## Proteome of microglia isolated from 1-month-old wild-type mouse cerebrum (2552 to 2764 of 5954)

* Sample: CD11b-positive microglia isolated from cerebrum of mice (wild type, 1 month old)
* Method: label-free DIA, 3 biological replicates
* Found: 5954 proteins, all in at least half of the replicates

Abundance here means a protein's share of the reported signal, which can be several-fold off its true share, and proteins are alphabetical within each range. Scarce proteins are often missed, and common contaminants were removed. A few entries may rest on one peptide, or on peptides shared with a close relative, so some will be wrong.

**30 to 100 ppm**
* Abcd1, ATP-binding cassette sub-family D member 1
* Abcg2, Broad substrate specificity ATP-binding cassette transporter ABCG2
* Abhd16a, Phosphatidylserine lipase ABHD16A
* Acsf3, Malonate--CoA ligase ACSF3, mitochondrial
* Ada, Adenosine deaminase
* Adat2, tRNA-specific adenosine deaminase 2
* Add3, Gamma-adducin
* Ampd2, AMP deaminase 2
* Anxa1, Annexin A1
* Ap3m2, AP-3 complex subunit mu-2
* Araf, Serine/threonine-protein kinase A-Raf
* Arid1a, AT-rich interactive domain-containing protein 1A
* Arl2, ADP-ribosylation factor-like protein 2
* Atp5if1, ATPase inhibitor, mitochondrial
* Atp8a2, Phospholipid-transporting ATPase IB
* Bcan, Brevican core protein
* Bcl10, B-cell lymphoma/leukemia 10
* Bcl7b, B-cell CLL/lymphoma 7 protein family member B
* Becn1, Beclin-1
* Camk1d, Calcium/calmodulin-dependent protein kinase type 1D
* Cct6b, T-complex protein 1 subunit zeta-2
* Cdc16, Cell division cycle protein 16 homolog
* Cdc42bpb, Serine/threonine-protein kinase MRCK beta
* Cdk5, Cyclin-dependent kinase 5
* Cdkn2aip, CDKN2A-interacting protein
* Cds2, Phosphatidate cytidylyltransferase 2
* Cherp, Calcium homeostasis endoplasmic reticulum protein
* Chid1, Chitinase domain-containing protein 1
* Chn2, Beta-chimaerin
* Chtop, Chromatin target of PRMT1 protein
* Ciao1, Probable cytosolic iron-sulfur protein assembly protein CIAO1
* Ciapin1, Anamorsin
* Cldn5, Claudin-5
* Clns1a, Methylosome subunit pICln
* Cnbp, CCHC-type zinc finger nucleic acid binding protein
* Cnot9, CCR4-NOT transcription complex subunit 9
* Creld2, Protein disulfide isomerase Creld2
* Cstf3, Cleavage stimulation factor subunit 3
* Ctc1, CST complex subunit CTC1
* Ctu1, Cytoplasmic tRNA 2-thiolation protein 1
* Cuta, Protein CutA
* Cutc, Copper homeostasis protein cutC homolog
* Dcaf8, DDB1- and CUL4-associated factor 8
* Dclk1, Serine/threonine-protein kinase DCLK1
* Dctpp1, dCTP pyrophosphatase 1
* Dhcr7, 7-dehydrocholesterol reductase
* Dicer1, Endoribonuclease Dicer
* Dis3, Exosome complex exonuclease RRP44
* Dnajc11, DnaJ homolog subfamily C member 11
* Dnajc2, DnaJ homolog subfamily C member 2
* Dock7, Dedicator of cytokinesis protein 7
* Dpysl5, Dihydropyrimidinase-related protein 5
* Drap1, Dr1-associated corepressor
* Dym, Dymeclin
* Eef1e1, Eukaryotic translation elongation factor 1 epsilon-1
* Eif4ebp1, Eukaryotic translation initiation factor 4E-binding protein 1
* Eml3, Echinoderm microtubule-associated protein-like 3
* Erc2, ERC protein 2
* Esyt2, Extended synaptotagmin-2
* Exog, Nuclease EXOG, mitochondrial
* Fabp3, Fatty acid-binding protein, heart
* Fadd, FAS-associated death domain protein
* Fads1, Acyl-CoA (8-3)-desaturase
* Fbxl20, F-box/LRR-repeat protein 20
* Fbxo6, F-box only protein 6
* Fgd3, FYVE, RhoGEF and PH domain-containing protein 3
* Flnb, Filamin-B
* Fmo5, Flavin-containing monooxygenase 5
* Fndc3a, Fibronectin type-III domain-containing protein 3A
* Fxyd1, Phospholemman
* G3bp2, Ras GTPase-activating protein-binding protein 2
* Gcsh, Glycine cleavage system H protein, mitochondrial
* Gfpt1, Glutamine--fructose-6-phosphate aminotransferase [isomerizing] 1
* Ggh, Gamma-glutamyl hydrolase
* Gmds, GDP-mannose 4,6 dehydratase
* Gorasp2, Golgi reassembly-stacking protein 2
* Gosr2, Golgi SNAP receptor complex member 2
* Herc4, Probable E3 ubiquitin-protein ligase HERC4
* Hfe, Hereditary hemochromatosis protein homolog
* Hibch, 3-hydroxyisobutyryl-CoA hydrolase, mitochondrial
* Hint2, Adenosine 5'-monophosphoramidase HINT2
* Hpgd, 15-hydroxyprostaglandin dehydrogenase [NAD(+)]
* Hsdl2, Hydroxysteroid dehydrogenase-like protein 2
* Hspa13, Heat shock 70 kDa protein 13
* Ids, Iduronate 2-sulfatase
* Inpp5k, Inositol polyphosphate 5-phosphatase K
* Irak4, Interleukin-1 receptor-associated kinase 4
* Irf2bpl, Probable E3 ubiquitin-protein ligase IRF2BPL
* Iscu, Iron-sulfur cluster assembly enzyme ISCU
* Khdrbs3, KH domain-containing, RNA-binding, signal transduction-associated protein 3
* Lrrfip1, Leucine-rich repeat flightless-interacting protein 1
* Lsm5, U6 snRNA-associated Sm-like protein LSm5
* Macroh2a1, Core histone macro-H2A.1
* Maea, E3 ubiquitin-protein transferase MAEA
* Map1lc3a, Microtubule-associated protein 1 light chain 3 alpha
* Map7d1, MAP7 domain-containing protein 1
* Mccc2, Methylcrotonoyl-CoA carboxylase beta chain, mitochondrial
* Mia2, Melanoma inhibitory activity protein 2
* Mier1, Mesoderm induction early response protein 1
* Mocs3, Adenylyltransferase and sulfurtransferase MOCS3
* Mpp2, MAGUK p55 subfamily member 2
* Mpst, 3-mercaptopyruvate sulfurtransferase
* Msra, Mitochondrial peptide methionine sulfoxide reductase
* Mt-Cyb, Cytochrome b
* Mtco1, Cytochrome c oxidase subunit 1
* Mtmr2, Phosphatidylinositol-3,5-bisphosphate 3-phosphatase MTMR2
* Mtnd5, NADH-ubiquinone oxidoreductase chain 5
* Mycbp, c-Myc-binding protein
* Ndufaf2, NADH dehydrogenase [ubiquinone] 1 alpha subcomplex assembly factor 2
* Ndufaf5, Arginine-hydroxylase NDUFAF5, mitochondrial
* Neu4, Sialidase-4
* Nhlrc3, NHL repeat-containing protein 3
* Npc1l1, NPC1-like intracellular cholesterol transporter 1
* Nrm, Nurim
* Nub1, NEDD8 ultimate buster 1
* Nudt9, ADP-ribose pyrophosphatase, mitochondrial
* Nup62, Nuclear pore glycoprotein p62
* Nup98, Nuclear pore complex protein Nup98-Nup96
* Odr4, Protein odr-4 homolog
* Olfml3, Olfactomedin-like protein 3
* Oxr1, Oxidation resistance protein 1
* Pals2, Protein PALS2
* Pcna, Proliferating cell nuclear antigen
* Pde12, 2',5'-phosphodiesterase 12
* Phkb, Phosphorylase b kinase regulatory subunit beta
* Pik3r6, Phosphoinositide 3-kinase regulatory subunit 6
* Plcb2, 1-phosphatidylinositol 4,5-bisphosphate phosphodiesterase beta-2
* Polr1a, DNA-directed RNA polymerase I subunit RPA1
* Ppig, Peptidyl-prolyl cis-trans isomerase G
* Ppme1, Protein phosphatase methylesterase 1
* Ppp1r12c, Protein phosphatase 1 regulatory subunit 12C
* Ppp1r14b, Protein phosphatase 1 regulatory subunit 14B
* Ppp2r5a, Serine/threonine-protein phosphatase 2A 56 kDa regulatory subunit alpha isoform
* Ppp2r5e, Serine/threonine-protein phosphatase 2A 56 kDa regulatory subunit epsilon isoform
* Ppp6r2, Serine/threonine-protein phosphatase 6 regulatory subunit 2
* Prcp, Lysosomal Pro-X carboxypeptidase
* Prkar2b, cAMP-dependent protein kinase type II-beta regulatory subunit
* Prpf31, U4/U6 small nuclear ribonucleoprotein Prp31
* Psme4, Proteasome activator complex subunit 4
* Rab11fip5, Rab11 family-interacting protein 5
* Rab3gap2, Rab3 GTPase-activating protein non-catalytic subunit
* Rabac1, Prenylated Rab acceptor protein 1
* Rap2b, Ras-related protein Rap-2b
* Rasa3, Ras GTPase-activating protein 3
* Rbbp7, Histone-binding protein RBBP7
* Rcn2, Reticulocalbin-2
* Rdh11, Retinol dehydrogenase 11
* Ric8a, Chaperone Ric-8A
* Rimoc1, RAB7A-interacting MON1-CCZ1 complex subunit 1
* Rnasek, Ribonuclease kappa
* Scara3, Scavenger receptor class A member 3
* Serinc3, Serine incorporator 3
* Serpine2, Glia-derived nexin
* Sigmar1, Sigma non-opioid intracellular receptor 1
* Slc44a1, Choline transporter-like protein 1
* Smim1, Small integral membrane protein 1
* Smpdl3a, Cyclic GMP-AMP phosphodiesterase SMPDL3A
* Sms, Spermine synthase
* Snap25, Synaptosomal-associated protein 25
* Sp110, Sp110 nuclear body protein
* Sparcl1, SPARC-like protein 1
* Srd5a3, Polyprenal reductase
* Srsf10, Serine/arginine-rich splicing factor 10
* St3gal6, Type 2 lactosamine alpha-2,3-sialyltransferase
* Stom, Stomatin
* Stoml2, Stomatin-like protein 2, mitochondrial
* Stx1b, Syntaxin-1B
* Susd3, Sushi domain-containing protein 3
* Syt2, Synaptotagmin-2
* Tap2, Antigen peptide transporter 2
* Tbc1d22a, TBC1 domain family member 22A
* Tbl1xr1, F-box-like/WD repeat-containing protein TBL1XR1
* Themis2, Protein THEMIS2
* Thyn1, Thymocyte nuclear protein 1
* Tk2, Thymidine kinase 2, mitochondrial
* Tlr2, Toll-like receptor 2
* Tm6sf1, Transmembrane 6 superfamily member 1
* Tm9sf4, Transmembrane 9 superfamily member 4
* Tmco1, Calcium load-activated calcium channel
* Tmem19, Transmembrane protein 19
* Tmem214, Transmembrane protein 214
* Tmx4, Thioredoxin-related transmembrane protein 4
* Tnfaip8, Tumor necrosis factor alpha-induced protein 8
* Tnpo3, Transportin-3
* Tprkb, EKC/KEOPS complex subunit Tprkb
* Trappc13, Trafficking protein particle complex subunit 13
* Trappc6b, Trafficking protein particle complex subunit 6B
* Trim47, E3 ubiquitin-protein ligase TRIM47
* Trim65, E3 ubiquitin-protein ligase TRIM65
* Trpv2, Transient receptor potential cation channel subfamily V member 2
* Ttll12, Tubulin--tyrosine ligase-like protein 12
* Tubb4a, Tubulin beta-4A chain
* Txn2, Thioredoxin, mitochondrial
* Txnrd2, Thioredoxin reductase 2, mitochondrial
* Ubap2l, Ubiquitin-associated protein 2-like
* Ubash3b, Ubiquitin-associated and SH3 domain-containing protein B
* Ube2g2, Ubiquitin-conjugating enzyme E2 G2
* Ublcp1, Ubiquitin-like domain-containing CTD phosphatase 1
* Ubn1, Ubinuclein-1
* Ubxn6, UBX domain-containing protein 6
* Uck1, Uridine-cytidine kinase 1
* Umps, Uridine 5'-monophosphate synthase
* Vps52, Vacuolar protein sorting-associated protein 52 homolog
* Wbp2, WW domain-binding protein 2
* Wdfy2, WD repeat and FYVE domain-containing protein 2
* Wdr11, WD repeat-containing protein 11
* Wdr26, WD repeat-containing protein 26
* Wdsub1, WD repeat, SAM and U-box domain-containing protein 1
* Xpot, Exportin-T
* Yju2, Splicing factor YJU2
* Zc3h15, Zinc finger CCCH domain-containing protein 15
* Zmym3, Zinc finger MYM-type protein 3
* Zpr1, Zinc finger protein ZPR1